## Cpxm2, Inactive carboxypeptidase-like protein X2 in Mus musculus

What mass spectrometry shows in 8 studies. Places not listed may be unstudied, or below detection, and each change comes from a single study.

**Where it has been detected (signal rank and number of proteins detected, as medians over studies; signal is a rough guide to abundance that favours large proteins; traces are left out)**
tendon  #1700 of 3000 (2 studies, 1500 to 2000)
nucleus pulposus  #2300 of 4300 (1 study)
diaphragm  #2900 of 6100 (1 study)
thoracic aorta  #5100 of 7900 (1 study)

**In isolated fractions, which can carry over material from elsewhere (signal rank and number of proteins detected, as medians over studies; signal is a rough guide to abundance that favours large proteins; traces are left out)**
tail tendon, soluble fraction  #430 of 2600 (1 study)

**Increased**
cultured mouse keratinocytes co-cultured with dermal fibroblasts; Foxn1 overexpression vs GFP control, both in normoxia: 1.7-fold
nucleus pulposus tissue from caudal intervertebral discs of mice; increased flexion loading (Ca3-6) vs normal loading (Ca6-9), in Sdc4 knockout mice: 2.7-fold (n=3)
sciatic nerve of C57BL/6J mice; 14-week-old vs 4-week-old females: 2.9-fold (n=3)